## Xenopus tropicalis capzb, F-actin-capping protein subunit beta

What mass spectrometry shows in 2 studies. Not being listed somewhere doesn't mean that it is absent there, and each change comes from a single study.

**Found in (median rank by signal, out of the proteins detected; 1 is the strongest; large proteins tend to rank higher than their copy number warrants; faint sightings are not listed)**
- toe tip with claw: rank 330 of 2100 (1 study)
- toe tip: rank 400 of 2300 (1 study)
- back skin: rank 390 of 2100 (1 study)
- embryo: rank 820 of 1900 (1 study)